== PA3716, WG repeat-containing protein in Pseudomonas aeruginosa [Q9HXS5] ==

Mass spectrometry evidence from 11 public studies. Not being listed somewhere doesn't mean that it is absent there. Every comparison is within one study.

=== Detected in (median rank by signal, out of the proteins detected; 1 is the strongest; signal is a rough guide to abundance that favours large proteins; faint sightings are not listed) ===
* cultured cells [no. 450 of 3100 (8 studies, middle half 390 to 740)]
* intracellular in epithelial cells (Pseudomonas aeruginosa with Homo sapiens) [no. 690 of 4200 (1 study)]
* cultured cells (Pseudomonas aeruginosa with Pseudomonas phage phiKZ) [no. 750 of 3000 (2 studies, 400 to 1100)]
* cultured cells (Pseudomonas aeruginosa with Pseudomonas phage WCHPA-P1) [no. 1300 of 3400 (1 study)]

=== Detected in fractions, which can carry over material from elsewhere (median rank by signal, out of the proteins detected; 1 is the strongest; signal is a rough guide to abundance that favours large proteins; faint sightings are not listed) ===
* cultured cells, extracellular vesicles [no. 130 of 1200 (1 study)]

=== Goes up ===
* carbenicillin (4 h) vs untreated 4 h control [Pseudomonas aeruginosa clinical isolate LESB58 grown in cation-adjusted Mueller-Hinton broth]: 6.2-fold (n=4)
* carbenicillin (4 h) vs untreated 4 h control [Pseudomonas aeruginosa clinical isolate LESlike1 grown in cation-adjusted Mueller-Hinton broth]: 3.4-fold (n=4)